## AGLU1 Maltase, Arabidopsis thaliana

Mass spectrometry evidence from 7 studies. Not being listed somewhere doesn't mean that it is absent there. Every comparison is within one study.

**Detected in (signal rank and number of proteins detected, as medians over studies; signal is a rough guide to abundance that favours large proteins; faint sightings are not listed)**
  leaf; rank 1500 of 3700 (1 study)
  whole plant; rank 3200 of 10000 (1 study)
  seedling; rank 3300 of 6800 (1 study)
  root; rank 3100 of 4800 (1 study)
  seed; rank 4100 of 7800 (1 study)

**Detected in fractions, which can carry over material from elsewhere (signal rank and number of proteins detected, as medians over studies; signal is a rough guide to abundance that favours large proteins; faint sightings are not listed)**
  leaf apoplast, apoplastic fluid; rank 150 of 1800 (1 study)
  leaf apoplast, apoplastic fluid (Arabidopsis thaliana with Albugo laibachii); rank 180 of 2000 (1 study)
  leaf apoplast, apoplastic fluid (Arabidopsis thaliana with Albugo candida); rank 200 of 2000 (1 study)

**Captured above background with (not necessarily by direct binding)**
  pull-downs from leaves of four-week-old Arabidopsis thaliana plants 24 h after inoculation with Pseudomonas syringae pv. maculicola ES4326 | M1-linked tetraubiquitin pull-down vs monoubiquitin | quantified only in M1 chains (n=3)